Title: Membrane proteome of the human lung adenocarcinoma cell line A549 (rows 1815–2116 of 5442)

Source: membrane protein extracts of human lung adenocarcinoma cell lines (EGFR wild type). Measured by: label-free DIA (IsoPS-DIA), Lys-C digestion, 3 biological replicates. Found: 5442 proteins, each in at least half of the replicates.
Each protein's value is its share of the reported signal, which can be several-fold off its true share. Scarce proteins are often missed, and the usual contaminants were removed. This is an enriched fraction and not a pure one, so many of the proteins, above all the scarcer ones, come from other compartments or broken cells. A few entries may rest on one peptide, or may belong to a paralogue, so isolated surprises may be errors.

1815. TMEM33 (Transmembrane protein 33) [P57088]; 47 ppm
1816. RMND1 (Required for meiotic nuclear division protein 1 homolog) [Q9NWS8]; 47 ppm
1817. LETMD1 (LETM1 domain-containing protein 1) [Q6P1Q0]; 47 ppm
1818. PEX1 (Peroxisomal ATPase PEX1) [O43933]; 47 ppm
1819. ARSD (Arylsulfatase D) [P51689]; 47 ppm
1820. PEX2 (Peroxisome biogenesis factor 2) [P28328]; 47 ppm
1821. DOCK7 (Dedicator of cytokinesis protein 7) [Q96N67]; 47 ppm
1822. SLC35D1 (Nucleotide sugar transporter SLC35D1) [Q9NTN3]; 46 ppm
1823. RAB2B (Ras-related protein Rab-2B) [Q8WUD1]; 46 ppm
1824. NXPE3 (NXPE family member 3) [Q969Y0]; 46 ppm
1825. VPS26A (Vacuolar protein sorting-associated protein 26A) [O75436]; 46 ppm
1826. NFS1 (Cysteine desulfurase) [Q9Y697]; 46 ppm
1827. GET1 (Guided entry of tail-anchored proteins factor 1) [O00258]; 46 ppm
1828. HNRNPUL2 (Heterogeneous nuclear ribonucleoprotein U-like protein 2) [Q1KMD3]; 46 ppm
1829. PLA2G4A (Cytosolic phospholipase A2) [P47712]; 46 ppm
1830. MFSD8 (Major facilitator superfamily domain-containing protein 8) [Q8NHS3]; 46 ppm
1831. ANKRD35 (Ankyrin repeat domain-containing protein 35) [Q8N283]; 46 ppm
1832. SF3A3 (Splicing factor 3A subunit 3) [Q12874]; 46 ppm
1833. IDE (Insulin-degrading enzyme) [P14735]; 46 ppm
1834. PMPCA (Mitochondrial-processing peptidase subunit alpha) [Q10713]; 46 ppm
1835. SNTB2 (Beta-2-syntrophin) [Q13425]; 46 ppm
1836. KPNA4 (Importin subunit alpha-3) [O00629]; 46 ppm
1837. ERGIC2 (Endoplasmic reticulum-Golgi intermediate compartment protein 2) [Q96RQ1]; 46 ppm
1838. NDUFB11 (NADH dehydrogenase [ubiquinone] 1 beta subcomplex subunit 11, mitochondrial) [Q9NX14]; 46 ppm
1839. TMX4 (Thioredoxin-related transmembrane protein 4) [Q9H1E5]; 46 ppm
1840. CKAP5 (Cytoskeleton-associated protein 5) [Q14008]; 46 ppm
1841. AK2 (Adenylate kinase 2, mitochondrial) [P54819]; 46 ppm
1842. NIPA2 (Magnesium transporter NIPA2) [Q8N8Q9]; 46 ppm
1843. HIBCH (3-hydroxyisobutyryl-CoA hydrolase, mitochondrial) [Q6NVY1]; 45 ppm
1844. RCC1L (RCC1-like G exchanging factor-like protein) [Q96I51]; 45 ppm
1845. NMES1 (Normal mucosa of esophagus-specific gene 1 protein) [Q9C002]; 45 ppm
1846. CAVIN1 (Caveolae-associated protein 1) [Q6NZI2]; 45 ppm
1847. SLC7A1 (High affinity cationic amino acid transporter 1) [P30825]; 45 ppm
1848. MAN2B1 (Lysosomal alpha-mannosidase) [O00754]; 45 ppm
1849. GSTO1 (Glutathione S-transferase omega-1) [P78417]; 45 ppm
1850. OSBPL8 (Oxysterol-binding protein-related protein 8) [Q9BZF1]; 45 ppm
1851. DBN1 (Drebrin) [Q16643]; 45 ppm
1852. NDUFAB1 (Acyl carrier protein, mitochondrial) [O14561]; 45 ppm
1853. SERINC3 (Serine incorporator 3) [Q13530]; 45 ppm
1854. EIF2AK3 (Eukaryotic translation initiation factor 2-alpha kinase 3) [Q9NZJ5]; 45 ppm
1855. LAMTOR2 (Ragulator complex protein LAMTOR2) [Q9Y2Q5]; 45 ppm
1856. TARS2 (Threonine--tRNA ligase, mitochondrial) [Q9BW92]; 45 ppm
1857. HACD1 (Very-long-chain (3R)-3-hydroxyacyl-CoA dehydratase 1) [B0YJ81]; 45 ppm
1858. CEBPZ (CCAAT/enhancer-binding protein zeta) [Q03701]; 45 ppm
1859. PLPP1 (Phospholipid phosphatase 1) [O14494]; 45 ppm
1860. ALDH4A1 (Delta-1-pyrroline-5-carboxylate dehydrogenase, mitochondrial) [P30038]; 45 ppm
1861. TMEM184C (Transmembrane protein 184C) [Q9NVA4]; 45 ppm
1862. HPCAL1 (Hippocalcin-like protein 1) [P37235]; 45 ppm
1863. CSNK2A1 (Casein kinase II subunit alpha) [P68400]; 45 ppm
1864. ELAC2 (Zinc phosphodiesterase ELAC protein 2) [Q9BQ52]; 45 ppm
1865. EBNA1BP2 (Probable rRNA-processing protein EBP2) [Q99848]; 45 ppm
1866. S100A11 (Protein S100-A11) [P31949]; 45 ppm
1867. VTA1 (Vacuolar protein sorting-associated protein VTA1 homolog) [Q9NP79]; 45 ppm
1868. ZW10 (Centromere/kinetochore protein zw10 homolog) [O43264]; 45 ppm
1869. SEL1L3 (Protein sel-1 homolog 3) [Q68CR1]; 45 ppm
1870. ORMDL2 (ORM1-like protein 2) [Q53FV1]; 45 ppm
1871. RAB37 (Ras-related protein Rab-37) [Q96AX2]; 45 ppm
1872. APLP2 (Amyloid beta precursor like protein 2) [Q06481]; 45 ppm
1873. RAD50 (DNA repair protein RAD50) [Q92878]; 45 ppm
1874. MCFD2 (Multiple coagulation factor deficiency protein 2) [Q8NI22]; 45 ppm
1875. PSMD12 (26S proteasome non-ATPase regulatory subunit 12) [O00232]; 45 ppm
1876. PSMA4 (Proteasome subunit alpha type-4) [P25789]; 45 ppm
1877. DIPK2A (Divergent protein kinase domain 2A) [Q8NDZ4]; 45 ppm
1878. SLC20A2 (Sodium-dependent phosphate transporter 2) [Q08357]; 45 ppm
1879. DYNC1LI1 (Cytoplasmic dynein 1 light intermediate chain 1) [Q9Y6G9]; 44 ppm
1880. VTI1B (Vesicle transport through interaction with t-SNAREs homolog 1B) [Q9UEU0]; 44 ppm
1881. POLR2L (DNA-directed RNA polymerases I, II, and III subunit RPABC5) [P62875]; 44 ppm
1882. TUBB6 (Tubulin beta-6 chain) [Q9BUF5]; 44 ppm
1883. POLRMT (DNA-directed RNA polymerase, mitochondrial) [O00411]; 44 ppm
1884. ALDH9A1 (4-trimethylaminobutyraldehyde dehydrogenase) [P49189]; 44 ppm
1885. MRPL42 (Large ribosomal subunit protein mL42) [Q9Y6G3]; 44 ppm
1886. SRP54 (Signal recognition particle subunit SRP54) [P61011]; 44 ppm
1887. LGALS3 (Galectin-3) [P17931]; 44 ppm
1888. PSMD11 (26S proteasome non-ATPase regulatory subunit 11) [O00231]; 44 ppm
1889. TPST1 (Protein-tyrosine sulfotransferase 1) [O60507]; 44 ppm
1890. GXYLT1 (Glucoside xylosyltransferase 1) [Q4G148]; 44 ppm
1891. SLC25A52/SLC25A51 (Mitochondrial nicotinamide adenine dinucleotide transporter SLC25A52) [Q3SY17]; 44 ppm
1892. GRPEL1 (GrpE protein homolog 1, mitochondrial) [Q9HAV7]; 44 ppm
1893. TSPAN4 (Tetraspanin-4) [O14817]; 44 ppm
1894. EIF3I (Eukaryotic translation initiation factor 3 subunit I) [Q13347]; 44 ppm
1895. FLVCR1 (Choline/ethanolamine transporter FLVCR1) [Q9Y5Y0]; 44 ppm
1896. PSMA6 (Proteasome subunit alpha type-6) [P60900]; 44 ppm
1897. S100A6 (Protein S100-A6) [P06703]; 44 ppm
1898. MCM6 (DNA replication licensing factor MCM6) [Q14566]; 43 ppm
1899. GTPBP6 (Putative GTP-binding protein 6) [O43824]; 43 ppm
1900. CTPS1 (CTP synthase 1) [P17812]; 43 ppm
1901. CLCN5 (H(+)/Cl(-) exchange transporter 5) [P51795]; 43 ppm
1902. SMC3 (Structural maintenance of chromosomes protein 3) [Q9UQE7]; 43 ppm
1903. RPL7L1 (Ribosomal protein uL30-like) [Q6DKI1]; 43 ppm
1904. SSB (Lupus La protein) [P05455]; 43 ppm
1905. SCD5 (Stearoyl-CoA desaturase 5) [Q86SK9]; 43 ppm
1906. SRRT (Serrate RNA effector molecule homolog) [Q9BXP5]; 43 ppm
1907. SLC46A1 (Proton-coupled folate transporter) [Q96NT5]; 43 ppm
1908. EIF4G2 (Eukaryotic translation initiation factor 4 gamma 2) [P78344]; 43 ppm
1909. RNF13 (E3 ubiquitin-protein ligase RNF13) [O43567]; 43 ppm
1910. ARAF (Serine/threonine-protein kinase A-Raf) [P10398]; 43 ppm
1911. TFG (Protein TFG) [Q92734]; 43 ppm
1912. RRP12 (RRP12-like protein) [Q5JTH9]; 43 ppm
1913. NDUFB7 (NADH dehydrogenase [ubiquinone] 1 beta subcomplex subunit 7) [P17568]; 43 ppm
1914. SLC16A4 (Monocarboxylate transporter 5) [O15374]; 43 ppm
1915. NSUN5 (28S rRNA (cytosine-C(5))-methyltransferase) [Q96P11]; 43 ppm
1916. TCIRG1 (V-type proton ATPase 116 kDa subunit a 3) [Q13488]; 43 ppm
1917. FMNL1 (Formin-like protein 1) [O95466]; 43 ppm
1918. SF3B3 (Splicing factor 3B subunit 3) [Q15393]; 43 ppm
1919. GCLM (Glutamate--cysteine ligase regulatory subunit) [P48507]; 43 ppm
1920. MSH2 (DNA mismatch repair protein Msh2) [P43246]; 43 ppm
1921. UMPS (Uridine 5'-monophosphate synthase) [P11172]; 43 ppm
1922. STK16 (Serine/threonine-protein kinase 16) [O75716]; 42 ppm
1923. QDPR (Dihydropteridine reductase) [P09417]; 42 ppm
1924. TMEM222 (Transmembrane protein 222) [Q9H0R3]; 42 ppm
1925. MYO18A (Unconventional myosin-XVIIIa) [Q92614]; 42 ppm
1926. GFPT1 (Glutamine--fructose-6-phosphate aminotransferase [isomerizing] 1) [Q06210]; 42 ppm
1927. TNPO2 (Transportin-2) [O14787]; 42 ppm
1928. WDR3 (WD repeat-containing protein 3) [Q9UNX4]; 42 ppm
1929. TXNDC15 (Thioredoxin domain-containing protein 15) [Q96J42]; 42 ppm
1930. CRTAP (Cartilage-associated protein) [O75718]; 42 ppm
1931. ZC3HAV1 (Zinc finger CCCH-type antiviral protein 1) [Q7Z2W4]; 42 ppm
1932. DPY19L4 (Probable C-mannosyltransferase DPY19L4) [Q7Z388]; 42 ppm
1933. HMGB3 (High mobility group protein B3) [O15347]; 42 ppm
1934. PSMB5 (Proteasome subunit beta type-5) [P28074]; 42 ppm
1935. SLC25A35 (Solute carrier family 25 member 35) [Q3KQZ1]; 42 ppm
1936. CDC42BPB (Serine/threonine-protein kinase MRCK beta) [Q9Y5S2]; 42 ppm
1937. PI4KA (Phosphatidylinositol 4-kinase alpha) [P42356]; 42 ppm
1938. HLA-DMA (HLA class II histocompatibility antigen, DM alpha chain) [P28067]; 42 ppm
1939. EPHA4 (Ephrin type-A receptor 4) [P54764]; 42 ppm
1940. MRPS23 (Small ribosomal subunit protein mS23) [Q9Y3D9]; 42 ppm
1941. THSD7A (Thrombospondin type-1 domain-containing protein 7A) [Q9UPZ6]; 42 ppm
1942. CES1P1 (Putative inactive carboxylesterase 4) [Q9UKY3]; 41 ppm
1943. NDUFS4 (NADH dehydrogenase [ubiquinone] iron-sulfur protein 4, mitochondrial) [O43181]; 41 ppm
1944. ERBB2 (Receptor tyrosine-protein kinase erbB-2) [P04626]; 41 ppm
1945. CTSL (Procathepsin L) [P07711]; 41 ppm
1946. MAP1B (Microtubule-associated protein 1B) [P46821]; 41 ppm
1947. P3H1 (Prolyl 3-hydroxylase 1) [Q32P28]; 41 ppm
1948. UQCR11 (Cytochrome b-c1 complex subunit 10) [O14957]; 41 ppm
1949. FLII (Protein flightless-1 homolog) [Q13045]; 41 ppm
1950. SLC51B (Organic solute transporter subunit beta) [Q86UW2]; 41 ppm
1951. SKP1 (S-phase kinase-associated protein 1) [P63208]; 41 ppm
1952. EBAG9 (Receptor-binding cancer antigen expressed on SiSo cells) [O00559]; 41 ppm
1953. CDS1 (Phosphatidate cytidylyltransferase 1) [Q92903]; 41 ppm
1954. DRAM2 (DNA damage-regulated autophagy modulator protein 2) [Q6UX65]; 41 ppm
1955. TMEM219 (Insulin-like growth factor-binding protein 3 receptor) [Q86XT9]; 41 ppm
1956. PC (Pyruvate carboxylase, mitochondrial) [P11498]; 41 ppm
1957. ELOVL5 (Very long chain fatty acid elongase 5) [Q9NYP7]; 41 ppm
1958. MYO5A (Unconventional myosin-Va) [Q9Y4I1]; 41 ppm
1959. FASTKD5 (FAST kinase domain-containing protein 5, mitochondrial) [Q7L8L6]; 41 ppm
1960. MRM3 (rRNA methyltransferase 3, mitochondrial) [Q9HC36]; 41 ppm
1961. UQCC1 (Ubiquinol-cytochrome c reductase complex assembly factor 1) [Q9NVA1]; 41 ppm
1962. CYCS (Cytochrome c) [P99999]; 41 ppm
1963. SEPTIN10 (Septin-10) [Q9P0V9]; 41 ppm
1964. ST3GAL5 (Lactosylceramide alpha-2,3-sialyltransferase) [Q9UNP4]; 41 ppm
1965. STXBP2 (Syntaxin-binding protein 2) [Q15833]; 41 ppm
1966. RAB39B (Ras-related protein Rab-39B) [Q96DA2]; 41 ppm
1967. ZFYVE1 (Zinc finger FYVE domain-containing protein 1) [Q9HBF4]; 41 ppm
1968. FBXO16 (F-box only protein 16) [Q8IX29]; 40 ppm
1969. TMEM260 (Protein O-mannosyl-transferase TMEM260) [Q9NX78]; 40 ppm
1970. EIF3H (Eukaryotic translation initiation factor 3 subunit H) [O15372]; 40 ppm
1971. P2RX4 (P2X purinoceptor 4) [Q99571]; 40 ppm
1972. FAM171A1 (Protein FAM171A1) [Q5VUB5]; 40 ppm
1973. EXOC4 (Exocyst complex component 4) [Q96A65]; 40 ppm
1974. FAM3A (Protein FAM3A) [P98173]; 40 ppm
1975. CCDC134 (Coiled-coil domain-containing protein 134) [Q9H6E4]; 40 ppm
1976. MRPL1 (Large ribosomal subunit protein uL1m) [Q9BYD6]; 40 ppm
1977. OGT (UDP-N-acetylglucosamine--peptide N-acetylglucosaminyltransferase 110 kDa subunit) [O15294]; 40 ppm
1978. ADAM9 (Disintegrin and metalloproteinase domain-containing protein 9) [Q13443]; 40 ppm
1979. POLDIP2 (Polymerase delta-interacting protein 2) [Q9Y2S7]; 40 ppm
1980. HSP90AA2P (Heat shock protein HSP 90-alpha A2) [Q14568]; 40 ppm
1981. SRSF6 (Serine/arginine-rich splicing factor 6) [Q13247]; 40 ppm
1982. MACF1 (Microtubule-actin cross-linking factor 1, isoforms 1/2/3/4/5) [Q9UPN3]; 40 ppm
1983. CTTN (Src substrate cortactin) [Q14247]; 40 ppm
1984. INF2 (Inverted formin-2) [Q27J81]; 40 ppm
1985. EIF5B (Eukaryotic translation initiation factor 5B) [O60841]; 40 ppm
1986. CCDC22 (Coiled-coil domain-containing protein 22) [O60826]; 40 ppm
1987. DMAC1 (Distal membrane-arm assembly complex protein 1) [Q96GE9]; 40 ppm
1988. MSN (Moesin) [P26038]; 40 ppm
1989. ECHDC1 (Ethylmalonyl-CoA decarboxylase) [Q9NTX5]; 40 ppm
1990. LMF1 (Lipase maturation factor 1) [Q96S06]; 40 ppm
1991. SDF2 (Stromal cell-derived factor 2) [Q99470]; 40 ppm
1992. SLC31A1 (High affinity copper uptake protein 1) [O15431]; 40 ppm
1993. AGMO (Alkylglycerol monooxygenase) [Q6ZNB7]; 39 ppm
1994. LYPLAL1 (Lysophospholipase-like protein 1) [Q5VWZ2]; 39 ppm
1995. EFCAB13 (EF-hand calcium-binding domain-containing protein 13) [Q8IY85]; 39 ppm
1996. GALC (Galactocerebrosidase) [P54803]; 39 ppm
1997. TAOK1 (Serine/threonine-protein kinase TAO1) [Q7L7X3]; 39 ppm
1998. AGMAT (Guanidino acid hydrolase, mitochondrial) [Q9BSE5]; 39 ppm
1999. COX16 (Cytochrome c oxidase assembly protein COX16 homolog, mitochondrial) [Q9P0S2]; 39 ppm
2000. CLIC1 (Chloride intracellular channel protein 1) [O00299]; 39 ppm
2001. MRPS11 (Small ribosomal subunit protein uS11m) [P82912]; 39 ppm
2002. PECR (Peroxisomal trans-2-enoyl-CoA reductase) [Q9BY49]; 39 ppm
2003. SLC35A5 (UDP-sugar transporter protein SLC35A5) [Q9BS91]; 39 ppm
2004. ECI1 (Enoyl-CoA delta isomerase 1, mitochondrial) [P42126]; 39 ppm
2005. GNPTG (N-acetylglucosamine-1-phosphotransferase subunit gamma) [Q9UJJ9]; 39 ppm
2006. SLC25A25 (Mitochondrial adenyl nucleotide antiporter SLC25A25) [Q6KCM7]; 39 ppm
2007. SPPL3 (Signal peptide peptidase-like 3) [Q8TCT6]; 39 ppm
2008. ATP11B (Phospholipid-transporting ATPase IF) [Q9Y2G3]; 39 ppm
2009. MATR3 (Matrin-3) [P43243]; 39 ppm
2010. FARSB (Phenylalanine--tRNA ligase beta subunit) [Q9NSD9]; 39 ppm
2011. C4A/C4B (Complement C4-A) [P0C0L4]; 39 ppm
2012. PLK4 (Serine/threonine-protein kinase PLK4) [O00444]; 39 ppm
2013. ARPC1B (Actin-related protein 2/3 complex subunit 1B) [O15143]; 39 ppm
2014. PSMC6 (26S proteasome regulatory subunit 10B) [P62333]; 39 ppm
2015. IDI1 (Isopentenyl-diphosphate Delta-isomerase 1) [Q13907]; 39 ppm
2016. SRP72 (Signal recognition particle subunit SRP72) [O76094]; 39 ppm
2017. WDR72 (WD repeat-containing protein 72) [Q3MJ13]; 39 ppm
2018. UPF1 (Regulator of nonsense transcripts 1) [Q92900]; 39 ppm
2019. LGR4 (Leucine-rich repeat-containing G-protein coupled receptor 4) [Q9BXB1]; 39 ppm
2020. MINPP1 (Multiple inositol polyphosphate phosphatase 1) [Q9UNW1]; 39 ppm
2021. NUTF2 (Nuclear transport factor 2) [P61970]; 38 ppm
2022. LASP1 (LIM and SH3 domain protein 1) [Q14847]; 38 ppm
2023. TSPAN6 (Tetraspanin-6) [O43657]; 38 ppm
2024. SF3B2 (Splicing factor 3B subunit 2) [Q13435]; 38 ppm
2025. MARK2 (Serine/threonine-protein kinase MARK2) [Q7KZI7]; 38 ppm
2026. APEH (Acylamino-acid-releasing enzyme) [P13798]; 38 ppm
2027. MIPEP (Mitochondrial intermediate peptidase) [Q99797]; 38 ppm
2028. THBS1 (Thrombospondin-1) [P07996]; 38 ppm
2029. SNX17 (Sorting nexin-17) [Q15036]; 38 ppm
2030. ACTBL2 (Beta-actin-like protein 2) [Q562R1]; 38 ppm
2031. CHCHD4 (Mitochondrial intermembrane space import and assembly protein 40) [Q8N4Q1]; 38 ppm
2032. EFR3B (Protein EFR3 homolog B) [Q9Y2G0]; 38 ppm
2033. GPR180 (Integral membrane protein GPR180) [Q86V85]; 38 ppm
2034. MRPS10 (Small ribosomal subunit protein uS10m) [P82664]; 38 ppm
2035. ACACA (Acetyl-CoA carboxylase 1) [Q13085]; 38 ppm
2036. COX18 (Cytochrome c oxidase assembly protein COX18, mitochondrial) [Q8N8Q8]; 38 ppm
2037. IKBKB (Inhibitor of nuclear factor kappa-B kinase subunit beta) [O14920]; 38 ppm
2038. TEX2 (Testis-expressed protein 2) [Q8IWB9]; 38 ppm
2039. POMGNT1 (Protein O-linked-mannose beta-1,2-N-acetylglucosaminyltransferase 1) [Q8WZA1]; 38 ppm
2040. MARCHF6 (E3 ubiquitin-protein ligase MARCHF6) [O60337]; 38 ppm
2041. FRK (Tyrosine-protein kinase FRK) [P42685]; 38 ppm
2042. SLC25A46 (Mitochondrial outer membrane protein SLC25A46) [Q96AG3]; 38 ppm
2043. GTPBP10 (GTP-binding protein 10) [A4D1E9]; 38 ppm
2044. ECSIT (Evolutionarily conserved signaling intermediate in Toll pathway, mitochondrial) [Q9BQ95]; 38 ppm
2045. ACOX1 (Peroxisomal acyl-coenzyme A oxidase 1) [Q15067]; 38 ppm
2046. PRPS1 (Ribose-phosphate pyrophosphokinase 1) [P60891]; 38 ppm
2047. CCAR2 (Cell cycle and apoptosis regulator protein 2) [Q8N163]; 38 ppm
2048. GLOD4 (Glyoxalase domain-containing protein 4) [Q9HC38]; 37 ppm
2049. VRK2 (Serine/threonine-protein kinase VRK2) [Q86Y07]; 37 ppm
2050. POMT1 (Protein O-mannosyl-transferase 1) [Q9Y6A1]; 37 ppm
2051. FA2H (Fatty acid 2-hydroxylase) [Q7L5A8]; 37 ppm
2052. ATP2A3 (Sarcoplasmic/endoplasmic reticulum calcium ATPase 3) [Q93084]; 37 ppm
2053. ZDHHC6 (Palmitoyltransferase ZDHHC6) [Q9H6R6]; 37 ppm
2054. SUMF2 (Inactive C-alpha-formylglycine-generating enzyme 2) [Q8NBJ7]; 37 ppm
2055. BMPR2 (Bone morphogenetic protein receptor type-2) [Q13873]; 37 ppm
2056. SEC23A (Protein transport protein Sec23A) [Q15436]; 37 ppm
2057. LAMA4 (Laminin subunit alpha-4) [Q16363]; 37 ppm, seen in 2 of 3
2058. TRIM4 (E3 ubiquitin-protein ligase TRIM4) [Q9C037]; 37 ppm
2059. NDUFA5 (NADH dehydrogenase [ubiquinone] 1 alpha subcomplex subunit 5) [Q16718]; 37 ppm
2060. RTN4IP1 (NAD(P)H oxidoreductase RTN4IP1, mitochondrial) [Q8WWV3]; 37 ppm
2061. DDX19A (ATP-dependent RNA helicase DDX19A) [Q9NUU7]; 37 ppm
2062. NARS1 (Asparagine--tRNA ligase, cytoplasmic) [O43776]; 37 ppm
2063. SMC4 (Structural maintenance of chromosomes protein 4) [Q9NTJ3]; 37 ppm
2064. ANKH (Mineralization regulator ANKH) [Q9HCJ1]; 37 ppm
2065. MRPL28 (Large ribosomal subunit protein bL28m) [Q13084]; 37 ppm
2066. MAGED2 (Melanoma-associated antigen D2) [Q9UNF1]; 37 ppm
2067. ARHGAP1 (Rho GTPase-activating protein 1) [Q07960]; 37 ppm
2068. TFPI (Tissue factor pathway inhibitor) [P10646]; 37 ppm
2069. PSMC4 (26S proteasome regulatory subunit 6B) [P43686]; 37 ppm
2070. ALDH3B1 (Aldehyde dehydrogenase family 3 member B1) [P43353]; 37 ppm
2071. CNOT1 (CCR4-NOT transcription complex subunit 1) [A5YKK6]; 37 ppm
2072. SLC9A6 (Sodium/hydrogen exchanger 6) [Q92581]; 37 ppm
2073. RFC4 (Replication factor C subunit 4) [P35249]; 37 ppm
2074. TRPM7 (Transient receptor potential cation channel subfamily M member 7) [Q96QT4]; 37 ppm
2075. DRG1 (Developmentally-regulated GTP-binding protein 1) [Q9Y295]; 37 ppm
2076. GPR39 (G-protein coupled receptor 39) [O43194]; 37 ppm
2077. SELENOS (Selenoprotein S) [Q9BQE4]; 36 ppm
2078. MRPL16 (Large ribosomal subunit protein uL16m) [Q9NX20]; 36 ppm
2079. STX6 (Syntaxin-6) [O43752]; 36 ppm
2080. TMEM67 (Meckelin) [Q5HYA8]; 36 ppm
2081. DDX10 (Probable ATP-dependent RNA helicase DDX10) [Q13206]; 36 ppm
2082. SLC35D2 (Nucleotide sugar transporter SLC35D2) [Q76EJ3]; 36 ppm
2083. CHD3 (Chromodomain-helicase-DNA-binding protein 3) [Q12873]; 36 ppm
2084. MPST (3-mercaptopyruvate sulfurtransferase) [P25325]; 36 ppm
2085. RNF185 (E3 ubiquitin-protein ligase RNF185) [Q96GF1]; 36 ppm
2086. ATPAF1 (ATP synthase mitochondrial F1 complex assembly factor 1) [Q5TC12]; 36 ppm
2087. FADS1 (Acyl-CoA (8-3)-desaturase) [O60427]; 36 ppm
2088. POLR2E (DNA-directed RNA polymerases I, II, and III subunit RPABC1) [P19388]; 36 ppm
2089. TBC1D12 (TBC1 domain family member 12) [O60347]; 36 ppm
2090. MMP15 (Matrix metalloproteinase-15) [P51511]; 36 ppm
2091. S100A4 (Protein S100-A4) [P26447]; 36 ppm
2092. MTG1 (Mitochondrial ribosome-associated GTPase 1) [Q9BT17]; 36 ppm
2093. INPP5A (Inositol polyphosphate-5-phosphatase A) [Q14642]; 36 ppm
2094. XPNPEP3 (Xaa-Pro aminopeptidase 3) [Q9NQH7]; 36 ppm
2095. PSME1 (Proteasome activator complex subunit 1) [Q06323]; 36 ppm
2096. LSG1 (Large subunit GTPase 1 homolog) [Q9H089]; 36 ppm
2097. PDCD11 (Protein RRP5 homolog) [Q14690]; 36 ppm
2098. MTX2 (Metaxin-2) [O75431]; 36 ppm
2099. ELOB (Elongin-B) [Q15370]; 36 ppm
2100. DNAJC14 (DnaJ homolog subfamily C member 14) [Q6Y2X3]; 36 ppm
2101. GOPC (Golgi-associated PDZ and coiled-coil motif-containing protein) [Q9HD26]; 36 ppm
2102. TTC13 (Tetratricopeptide repeat protein 13) [Q8NBP0]; 36 ppm
2103. GPR89A/GPR89B (Golgi pH regulator A) [B7ZAQ6]; 36 ppm
2104. DNAJA2 (DnaJ homolog subfamily A member 2) [O60884]; 36 ppm
2105. TMEM208 (Transmembrane protein 208) [Q9BTX3]; 36 ppm
2106. TOR1B (Torsin-1B) [O14657]; 36 ppm
2107. CRAT (Carnitine O-acetyltransferase) [P43155]; 36 ppm
2108. NENF (Neudesin) [Q9UMX5]; 36 ppm
2109. COPB2 (Coatomer subunit beta') [P35606]; 35 ppm
2110. DCBLD2 (Discoidin, CUB and LCCL domain-containing protein 2) [Q96PD2]; 35 ppm
2111. YKT6 (Synaptobrevin homolog YKT6) [O15498]; 35 ppm
2112. YARS1 (Tyrosine--tRNA ligase, cytoplasmic) [P54577]; 35 ppm
2113. ST3GAL4 (CMP-N-acetylneuraminate-beta-galactosamide-alpha-2,3-sialyltransferase 4) [Q11206]; 35 ppm
2114. NOP2 (28S rRNA (cytosine(4447)-C(5))-methyltransferase) [P46087]; 35 ppm
2115. ALG6 (Dolichyl pyrophosphate Man9GlcNAc2 alpha-1,3-glucosyltransferase) [Q9Y672]; 35 ppm
2116. CPNE2 (Copine-2) [Q96FN4]; 35 ppm